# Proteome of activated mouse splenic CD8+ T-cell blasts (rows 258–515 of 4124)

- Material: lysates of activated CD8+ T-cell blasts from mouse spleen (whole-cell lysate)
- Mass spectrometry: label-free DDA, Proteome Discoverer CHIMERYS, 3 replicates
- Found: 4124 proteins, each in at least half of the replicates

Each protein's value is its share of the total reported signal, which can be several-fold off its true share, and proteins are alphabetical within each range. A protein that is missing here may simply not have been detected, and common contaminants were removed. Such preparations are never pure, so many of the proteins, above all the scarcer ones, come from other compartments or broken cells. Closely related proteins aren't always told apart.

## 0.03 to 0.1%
- Alanine--tRNA ligase, cytoplasmic (Aars1); known location: cytoplasm and nucleus
- ATP-binding cassette sub-family E member 1 (Abce1); known location: cytoplasm and mitochondrion
- Actin-binding LIM protein 1 (Ablim1); known location: cytoplasm and cytoskeleton
- Acetyl-CoA carboxylase 1 (Acaca); known location: cytoplasm and cytosol
- Beta-actin-like protein 2 (Actbl2); known location: cytoplasm and cytoskeleton
- Adenylosuccinate lyase (Adsl)
- Adenylosuccinate synthetase isozyme 2 (Adss2); known location: cytoplasm and mitochondrion
- Delta-1-pyrroline-5-carboxylate synthase (Aldh18a1); known location: mitochondrion
- Acidic leucine-rich nuclear phosphoprotein 32 family member A (Anp32a); known location: nucleus and cytoplasm
- Acidic leucine-rich nuclear phosphoprotein 32 family member B (Anp32b); known location: nucleus
- Acidic leucine-rich nuclear phosphoprotein 32 family member E (Anp32e); known location: cytoplasm and nucleus
- Apoptosis inhibitor 5 (Api5); known location: nucleus and cytoplasm
- ADP-ribosylation factor 1 (Arf1); known location: Golgi and synapse
- Rho guanine nucleotide exchange factor 1 (Arhgef1); known location: cytoplasm and membrane
- Actin-related protein 2/3 complex subunit 3 (Arpc3); known location: cytoplasm and cytoskeleton
- Actin-related protein 2/3 complex subunit 5 (Arpc5); known location: cytoplasm and cytoskeleton
- Asparagine synthetase [glutamine-hydrolyzing] (Asns)
- Argininosuccinate synthase (Ass1); known location: cytoplasm and cytosol
- Sarcoplasmic/endoplasmic reticulum calcium ATPase 2 (Atp2a2); known location: endoplasmic reticulum and sarcoplasmic reticulum membrane
- ATP synthase F(1) complex subunit gamma, mitochondrial (Atp5f1c); known location: mitochondrion
- V-type proton ATPase catalytic subunit A (Atp6v1a); known location: cytoplasm and cytosol
- Calcium-binding protein 39 (Cab39); known location: cytoplasm
- Calcyclin-binding protein (Cacybp); known location: nucleus and cytoplasm
- Calmodulin-2 (Calm2); known location: cytoplasm and cytoskeleton
- Cullin-associated NEDD8-dissociated protein 1 (Cand1); known location: cytoplasm and nucleus
- Caprin-1 (Caprin1); known location: cytoplasm and cytoplasmic ribonucleoprotein granule
- F-actin-capping protein subunit alpha-1 (Capza1); known location: cytoplasm and cytoskeleton
- F-actin-capping protein subunit alpha-2 (Capza2)
- Chromobox protein homolog 3 (Cbx3); known location: nucleus
- Cell division control protein 42 homolog (Cdc42); known location: cell membrane and midbody
- Centrosomal protein of 170 kDa (Cep170); known location: cytoplasm and cytoskeleton
- Chromodomain-helicase-DNA-binding protein 4 (Chd4); known location: nucleus and cytoplasm
- Coatomer subunit alpha (Copa); known location: cytoplasm and Golgi
- Coatomer subunit beta (Copb1); known location: cytoplasm and Golgi
- Coatomer subunit beta' (Copb2); known location: cytoplasm and cytosol
- Coatomer subunit gamma-1 (Copg1); known location: cytoplasm and cytosol
- Coronin-1C (Coro1c); known location: cell membrane and cell projection
- Coactosin-like protein (Cotl1); known location: cytoplasm and cytoskeleton
- Cytochrome c oxidase subunit 5B, mitochondrial (Cox5b); known location: mitochondrion
- Citrate synthase, mitochondrial (Cs); known location: mitochondrion
- Exportin-2 (Cse1l); known location: cytoplasm and nucleus
- CYFIP-related Rac1 interactor B (Cyrib); known location: membrane and mitochondrion
- Drebrin-like protein (Dbnl); known location: cytoplasm and cytoskeleton
- DNA damage-binding protein 1 (Ddb1); known location: cytoplasm and nucleus
- Dolichyl-diphosphooligosaccharide--protein glycosyltransferase 48 kDa subunit (Ddost); known location: endoplasmic reticulum
- ATP-dependent RNA helicase DDX1 (Ddx1); known location: nucleus and cytoplasm
- Spliceosome RNA helicase Ddx39b (Ddx39b); known location: nucleus and cytoplasm
- Protein DEK (Dek); known location: nucleus
- ATP-dependent RNA helicase DHX15 (Dhx15); known location: nucleus and nucleolus
- H/ACA ribonucleoprotein complex subunit DKC1 (Dkc1); known location: nucleus and nucleolus
- Dedicator of cytokinesis protein 2 (Dock2); known location: endomembrane system and cytoplasm
- Dolichol-phosphate mannosyltransferase subunit 1 (Dpm1); known location: endoplasmic reticulum
- Deoxyuridine 5'-triphosphate nucleotidohydrolase (Dut); known location: nucleus
- Elongation factor 1-beta (Eef1b)
- 116 kDa U5 small nuclear ribonucleoprotein component (Eftud2); known location: nucleus
- Eukaryotic translation initiation factor 2 subunit 2 (Eif2s2); known location: cytoplasm and cytosol
- Eukaryotic translation initiation factor 3 subunit D (Eif3d); known location: cytoplasm
- Eukaryotic translation initiation factor 3 subunit E (Eif3e); known location: cytoplasm and nucleus
- Eukaryotic translation initiation factor 3 subunit F (Eif3f); known location: cytoplasm
- Eukaryotic translation initiation factor 3 subunit H (Eif3h); known location: cytoplasm
- Eukaryotic initiation factor 4A-III (Eif4a3); known location: nucleus and cytoplasm
- Eukaryotic translation initiation factor 4 gamma 1 (Eif4g1); known location: cytoplasm and nucleus
- ELAV-like protein 1 (Elavl1); known location: cytoplasm and nucleus
- Eukaryotic peptide chain release factor subunit 1 (Etf1); known location: cytoplasm
- Phenylalanine--tRNA ligase beta subunit (Farsb); known location: cytoplasm
- Farnesyl pyrophosphate synthase (Fdps); known location: cytoplasm
- Fumarate hydratase, mitochondrial (Fh); known location: mitochondrion and cytoplasm
- Peptidyl-prolyl cis-trans isomerase FKBP4 (Fkbp4); known location: cytoplasm and cytosol
- Formin-like protein 1 (Fmnl1); known location: cytoplasm and cell membrane
- RNA-binding protein FUS (Fus); known location: nucleus
- Ras GTPase-activating protein-binding protein 1 (G3bp1); known location: cytoplasm and cytosol
- Glucose-6-phosphate 1-dehydrogenase X (G6pdx); known location: cytoplasm and cytosol
- Neutral alpha-glucosidase AB (Ganab); known location: endoplasmic reticulum and Golgi
- Stalled ribosome sensor GCN1 (Gcn1); known location: cytoplasm
- Glutamate dehydrogenase 1, mitochondrial (Glud1); known location: mitochondrion and endoplasmic reticulum
- GMP synthase [glutamine-hydrolyzing] (Gmps); known location: cytoplasm and cytosol
- Guanine nucleotide-binding protein G(i) subunit alpha-2 (Gnai2); known location: cytoplasm and cytoskeleton
- Guanine nucleotide-binding protein G(I)/G(S)/G(T) subunit beta-2 (Gnb2); known location: cytoplasm and perinuclear region
- Aspartate aminotransferase, cytoplasmic (Got1); known location: cytoplasm
- Interferon-induced very large GTPase 1 (Gvin1); known location: cytoplasm and cytosol
- Histone H1.3 (H1-3); known location: nucleus and chromosome
- H-2 class I histocompatibility antigen, D-B alpha chain (H2-D1); known location: membrane
- H-2 class I histocompatibility antigen, K-B alpha chain (H2-K1); known location: membrane
- Histone H2AX (H2ax); known location: nucleus and chromosome
- Trifunctional enzyme subunit alpha, mitochondrial (Hadha); known location: mitochondrion
- Histidine--tRNA ligase, cytoplasmic (Hars1); known location: cytoplasm
- Hexokinase-2 (Hk2); known location: mitochondrion and cytoplasm
- Hydroxymethylglutaryl-CoA synthase, cytoplasmic (Hmgcs1); known location: cytoplasm
- Heterogeneous nuclear ribonucleoprotein A0 (Hnrnpa0); known location: nucleus
- Heterogeneous nuclear ribonucleoprotein U-like protein 2 (Hnrnpul2); known location: nucleus
- Hypoxia up-regulated protein 1 (Hyou1); known location: endoplasmic reticulum
- Isoleucine--tRNA ligase, cytoplasmic (Iars1); known location: cytoplasm and cytosol
- Interferon gamma (Ifng); known location: secreted
- Insulin-like growth factor 2 mRNA-binding protein 3 (Igf2bp3); known location: nucleus and cytoplasm
- Immunity-related GTPase family M protein 3 (Igtp); known location: endoplasmic reticulum and cytoplasmic vesicle membrane
- Importin-7 (Ipo7); known location: cytoplasm and nucleus
- Lysine--tRNA ligase (Kars1); known location: cytoplasm and cytosol
- Far upstream element-binding protein 2 (Khsrp); known location: nucleus and cytoplasm
- Importin subunit alpha-1 (Kpna2); known location: cytoplasm and nucleus
- Leucine--tRNA ligase, cytoplasmic (Lars1); known location: cytoplasm
- Delta(14)-sterol reductase LBR (Lbr); known location: nucleus and cytoplasm
- Leucine-rich PPR motif-containing protein, mitochondrial (Lrpprc); known location: mitochondrion and nucleus
- Leucine-rich repeat-containing protein 20 (Lrrc20)
- Leucine-rich repeat-containing protein 59 (Lrrc59); known location: microsome membrane and endoplasmic reticulum
- Leukotriene A-4 hydrolase (Lta4h); known location: cytoplasm
- Mitogen-activated protein kinase 1 (Mapk1); known location: cytoplasm and cytoskeleton
- Microtubule-associated protein RP/EB family member 1 (Mapre1); known location: cytoplasm and cytoskeleton
- Methionine--tRNA ligase, cytoplasmic (Mars1); known location: cytoplasm and cytosol
- S-adenosylmethionine synthase isoform type-2 (Mat2a)
- Matrin-3 (Matr3); known location: nucleus
- Malate dehydrogenase, cytoplasmic (Mdh1); known location: cytoplasm and cytosol
- Macrophage migration inhibitory factor (Mif); known location: secreted and cytoplasm
- Putative helicase MOV-10 (Mov10); known location: cytoplasm and p-body
- Monofunctional C1-tetrahydrofolate synthase, mitochondrial (Mthfd1l); known location: mitochondrion
- Phosphatidylinositol-3-phosphate phosphatase MTMR1 (Mtmr1); known location: cell membrane and cytoplasm
- N-alpha-acetyltransferase 15, NatA auxiliary subunit (Naa15); known location: cytoplasm and nucleus
- Nascent polypeptide-associated complex subunit alpha, muscle-specific form (Naca); known location: cytoplasm and nucleus
- Nucleosome assembly protein 1-like 1 (Nap1l1); known location: nucleus and cytoplasm
- Nuclear autoantigenic sperm protein (Nasp); known location: cytoplasm and nucleus
- NADH dehydrogenase [ubiquinone] iron-sulfur protein 3, mitochondrial (Ndufs3); known location: mitochondrion
- Non-POU domain-containing octamer-binding protein (Nono); known location: nucleus and nucleolus
- 28S rRNA (cytosine-C(5))-methyltransferase (Nop2); known location: nucleus and nucleolus
- Nucleolar protein 58 (Nop58); known location: nucleus and nucleolus
- RNA cytosine C(5)-methyltransferase NSUN2 (Nsun2); known location: nucleus and nucleolus
- NEDD8 ultimate buster 1 (Nub1); known location: nucleus
- Nuclear migration protein nudC (Nudc); known location: cytoplasm and cytoskeleton
- Nuclear mitotic apparatus protein 1 (Numa1); known location: nucleus and nucleoplasm
- Bifunctional phosphoribosylaminoimidazole carboxylase/phosphoribosylaminoimidazole succinocarboxamide synthetase (Paics)
- Poly(rC)-binding protein 1 (Pcbp1); known location: nucleus and cytoplasm
- Programmed cell death 6-interacting protein (Pdcd6ip); known location: cytoplasm and cytosol
- Protein disulfide-isomerase A4 (Pdia4); known location: endoplasmic reticulum and melanosome
- Protein disulfide-isomerase A6 (Pdia6); known location: endoplasmic reticulum and cell membrane
- Pyridoxal kinase (Pdxk); known location: cytoplasm and cytosol
- 6-phosphogluconate dehydrogenase, decarboxylating (Pgd); known location: cytoplasm
- Prohibitin 1 (Phb1); known location: mitochondrion and nucleus
- Prohibitin-2 (Phb2); known location: mitochondrion and cytoplasm
- Inorganic pyrophosphatase (Ppa1); known location: cytoplasm
- Peptidyl-prolyl cis-trans isomerase B (Ppib); known location: endoplasmic reticulum and melanosome
- Peptidyl-prolyl cis-trans isomerase D (Ppid); known location: cytoplasm and nucleus
- Serine/threonine-protein phosphatase PP1-gamma catalytic subunit (Ppp1cc); known location: cytoplasm and nucleus
- Peroxiredoxin-2 (Prdx2); known location: cytoplasm
- Peroxiredoxin-6 (Prdx6); known location: cytoplasm and lysosome
- Prolyl endopeptidase (Prep); known location: cytoplasm
- Protein arginine N-methyltransferase 1 (Prmt1); known location: nucleus and nucleoplasm
- Pre-mRNA-processing factor 19 (Prpf19); known location: nucleus and nucleoplasm
- Ribose-phosphate pyrophosphokinase 1 (Prps1)
- Proteasome subunit alpha type-3 (Psma3); known location: cytoplasm and nucleus
- Proteasome subunit alpha type-4 (Psma4); known location: cytoplasm and nucleus
- Proteasome subunit alpha type-5 (Psma5); known location: cytoplasm and nucleus
- Proteasome subunit alpha type-6 (Psma6); known location: cytoplasm and nucleus
- Proteasome subunit alpha type-7 (Psma7); known location: cytoplasm and nucleus
- Proteasome subunit beta type-1 (Psmb1); known location: cytoplasm and nucleus
- Proteasome subunit beta type-2 (Psmb2); known location: cytoplasm and nucleus
- Proteasome subunit beta type-3 (Psmb3); known location: cytoplasm and nucleus
- Proteasome subunit beta type-8 (Psmb8); known location: cytoplasm and nucleus
- 26S proteasome regulatory subunit 4 (Psmc1); known location: cytoplasm and nucleus
- 26S proteasome regulatory subunit 7 (Psmc2); known location: cytoplasm
- 26S proteasome regulatory subunit 6A (Psmc3); known location: cytoplasm and nucleus
- 26S proteasome regulatory subunit 8 (Psmc5); known location: cytoplasm and nucleus
- 26S proteasome regulatory subunit 10B (Psmc6); known location: cytoplasm and nucleus
- 26S proteasome non-ATPase regulatory subunit 1 (Psmd1)
- 26S proteasome non-ATPase regulatory subunit 11 (Psmd11)
- 26S proteasome non-ATPase regulatory subunit 13 (Psmd13)
- 26S proteasome non-ATPase regulatory subunit 2 (Psmd2)
- 26S proteasome non-ATPase regulatory subunit 3 (Psmd3)
- 26S proteasome non-ATPase regulatory subunit 6 (Psmd6)
- Proteasome activator complex subunit 2 (Psme2)
- Prostaglandin E synthase 3 (Ptges3); known location: cytoplasm
- Tyrosine-protein phosphatase non-receptor type 6 (Ptpn6); known location: cytoplasm and nucleus
- Ras-related protein Rab-10 (Rab10); known location: cytoplasmic vesicle membrane and Golgi
- Ras-related protein Rab-7a (Rab7a); known location: cytoplasmic vesicle and phagosome membrane
- Ras-related C3 botulinum toxin substrate 1 (Rac1); known location: cell membrane and melanosome
- Ras-related C3 botulinum toxin substrate 2 (Rac2); known location: cytoplasm and membrane
- RNA-binding protein Raly (Raly); known location: nucleus
- Ran GTPase-activating protein 1 (Rangap1); known location: cytoplasm and nucleus
- Arginine--tRNA ligase, cytoplasmic (Rars1); known location: cytoplasm and cytosol
- Histone-binding protein RBBP7 (Rbbp7); known location: nucleus
- RNA binding motif protein, X-linked-like-1 (Rbmxl1); known location: nucleus
- Protein RCC2 (Rcc2); known location: nucleus and nucleolus
- Transforming protein RhoA (Rhoa); known location: cell membrane and cytoplasm
- Large ribosomal subunit protein eL19 (Rpl19); known location: cytoplasm
- Large ribosomal subunit protein uL15 (Rpl27a); known location: cytoplasm
- Large ribosomal subunit protein eL28 (Rpl28); known location: cytoplasm
- Large ribosomal subunit protein eL30 (Rpl30); known location: cytoplasm
- Large ribosomal subunit protein eL31 (Rpl31); known location: cytoplasm
- Large ribosomal subunit protein eL32 (Rpl32); known location: cytoplasm
- Large ribosomal subunit protein eL34 (Rpl34); known location: cytoplasm and cytosol
- Large ribosomal subunit protein uL29 (Rpl35); known location: cytoplasm
- Large ribosomal subunit protein eL33 (Rpl35a); known location: cytoplasm
- Large ribosomal subunit protein eL36 (Rpl36); known location: cytoplasm and cytosol
- Large ribosomal subunit protein P1 (Rplp1)
- Dolichyl-diphosphooligosaccharide--protein glycosyltransferase subunit 2 (Rpn2); known location: endoplasmic reticulum
- Small ribosomal subunit protein uS19 (Rps15); known location: cytoplasm
- Small ribosomal subunit protein eS24 (Rps24); known location: cytoplasm and nucleus
- Small ribosomal subunit protein eS26 (Rps26); known location: cytoplasm and cytosol
- Ribosomal L1 domain-containing protein 1 (Rsl1d1); known location: nucleus and nucleolus
- Rotatin (Rttn); known location: cytoplasm and cytoskeleton
- RuvB-like 1 (Ruvbl1); known location: nucleus and nucleoplasm
- RuvB-like 2 (Ruvbl2); known location: nucleus and nucleoplasm
- SUMO-activating enzyme subunit 1 (Sae1); known location: nucleus
- Serine--tRNA ligase, cytoplasmic (Sars1); known location: cytoplasm and nucleus
- Succinate dehydrogenase [ubiquinone] flavoprotein subunit, mitochondrial (Sdha); known location: mitochondrion
- Septin-1 (Septin1); known location: cytoplasm and cytoskeleton
- Septin-11 (Septin11); known location: cytoplasm and cytoskeleton
- Septin-7 (Septin7); known location: cytoplasm and chromosome
- Septin-9 (Septin9); known location: cytoplasm and cytoskeleton
- Splicing factor 1 (Sf1); known location: nucleus
- Splicing factor 3A subunit 1 (Sf3a1); known location: nucleus
- Splicing factor 3B subunit 1 (Sf3b1); known location: nucleus
- Solute carrier family 25 member 3 (Slc25a3); known location: mitochondrion
- ADP/ATP translocase 1 (Slc25a4); known location: mitochondrion and membrane
- SWI/SNF-related matrix-associated actin-dependent regulator of chromatin subfamily A member 5 (Smarca5); known location: nucleus and chromosome
- Structural maintenance of chromosomes protein 2 (Smc2); known location: nucleus and cytoplasm
- Structural maintenance of chromosomes protein 4 (Smc4); known location: nucleus and cytoplasm
- Structural maintenance of chromosomes flexible hinge domain-containing protein 1 (Smchd1); known location: chromosome
- Small nuclear ribonucleoprotein-associated protein B (Snrpb); known location: cytoplasm and cytosol
- Small nuclear ribonucleoprotein Sm D1 (Snrpd1); known location: cytoplasm and cytosol
- Small nuclear ribonucleoprotein Sm D2 (Snrpd2); known location: cytoplasm and cytosol
- Superoxide dismutase [Cu-Zn] (Sod1); known location: cytoplasm and nucleus
- Spectrin alpha chain, non-erythrocytic 1 (Sptan1); known location: cytoplasm and cytoskeleton
- Spectrin beta chain, non-erythrocytic 1 (Sptbn1); known location: cytoplasm and cytoskeleton
- Spermidine synthase (Srm)
- Serine/arginine-rich splicing factor 1 (Srsf1); known location: cytoplasm and nucleus
- Serine/arginine-rich splicing factor 2 (Srsf2); known location: nucleus and nucleoplasm
- Serine/arginine-rich splicing factor 6 (Srsf6); known location: nucleus
- Serine/arginine-rich splicing factor 7 (Srsf7); known location: nucleus and cytoplasm
- FACT complex subunit SSRP1 (Ssrp1); known location: nucleus and chromosome
- Serine-threonine kinase receptor-associated protein (Strap); known location: cytoplasm and nucleus
- FACT complex subunit SPT16 (Supt16h); known location: nucleus and chromosome
- Transaldolase (Taldo1); known location: nucleus and cytoplasm
- Tapasin (Tapbp); known location: endoplasmic reticulum
- TAR DNA-binding protein 43 (Tardbp); known location: nucleus and cytoplasm
- Threonine--tRNA ligase 1, cytoplasmic (Tars1); known location: cytoplasm
- T-cell-specific guanine nucleotide triphosphate-binding protein 2 (Tgtp2); known location: cytoplasm and endoplasmic reticulum
- Protein THEMIS (Themis); known location: cytoplasm and nucleus
- Thyroid hormone receptor-associated protein 3 (Thrap3); known location: nucleus and nucleoplasm
- Lamina-associated polypeptide 2, isoforms alpha/zeta (Tmpo); known location: nucleus and chromosome
- Transportin-1 (Tnpo1); known location: cytoplasm and nucleus
- DNA topoisomerase 1 (Top1); known location: nucleus and nucleolus
- Tripeptidyl-peptidase 2 (Tpp2); known location: cytoplasm and nucleus
- Nucleoprotein TPR (Tpr); known location: nucleus and nuclear pore complex
- Translationally-controlled tumor protein (Tpt1); known location: cytoplasm
- Heat shock protein 75 kDa, mitochondrial (Trap1); known location: mitochondrion
- Transcription intermediary factor 1-beta (Trim28); known location: nucleus
- Tubulin alpha-4A chain (Tuba4a); known location: cytoplasm and cytoskeleton
- Tubulin beta-4B chain (Tubb4b); known location: cytoplasm and cytoskeleton
- Thioredoxin (Txn); known location: nucleus and cytoplasm
- Splicing factor U2AF 65 kDa subunit (U2af2); known location: nucleus
- Ubiquitin-conjugating enzyme E2 N (Ube2n); known location: nucleus and cytoplasm
- Uridine 5'-monophosphate synthase (Umps)
- Regulator of nonsense transcripts 1 (Upf1); known location: cytoplasm and p-body
- Cytochrome b-c1 complex subunit 2, mitochondrial (Uqcrc2); known location: mitochondrion
- Non-selective voltage-gated ion channel VDAC2 (Vdac2); known location: mitochondrion and membrane
- Exportin-1 (Xpo1); known location: cytoplasm and nucleus
- Tyrosine--tRNA ligase, cytoplasmic (Yars1); known location: cytoplasm and nucleus
- 14-3-3 protein beta/alpha (Ywhab); known location: cytoplasm and melanosome
- 14-3-3 protein eta (Ywhah); known location: cytoplasm
- 14-3-3 protein theta (Ywhaq); known location: cytoplasm